## MYH9 – Uncharacterized protein, Cavia porcellus

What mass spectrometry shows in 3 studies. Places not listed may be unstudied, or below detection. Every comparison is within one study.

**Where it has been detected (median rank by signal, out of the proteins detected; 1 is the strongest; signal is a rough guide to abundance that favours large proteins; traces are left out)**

sclera: #6 of 6100 (1 study)
choroid: #9 of 6700 (1 study)
retina: #220 of 6600 (1 study)
cochlea: #150 of 1300 (1 study)

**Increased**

aortic constriction plus isoproterenol heart failure vs sham control — left ventricle free wall of guinea pig hearts — 1.7x (n=4)